## Rv0248c (Probable succinate dehydrogenase [iron-sulfur subunit] (Succinic dehydrogenase)), Mycobacterium tuberculosis

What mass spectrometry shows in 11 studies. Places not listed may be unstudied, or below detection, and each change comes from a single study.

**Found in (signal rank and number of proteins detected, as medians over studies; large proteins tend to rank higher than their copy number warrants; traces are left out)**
cultured cells | rank 170 of 2100 (10 studies, middle half 120 to 200)

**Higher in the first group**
Mycobacterium tuberculosis H37Rv cultures in Sauton's medium; zinc-limited vs zinc-replete medium: 3.2x (n=3)

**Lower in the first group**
culture filtrate of Mycobacterium tuberculosis clinical isolate S169 cultures; acid stress pH 4.5 vs pH 6.5: quantified only in pH 6.5 (n=3)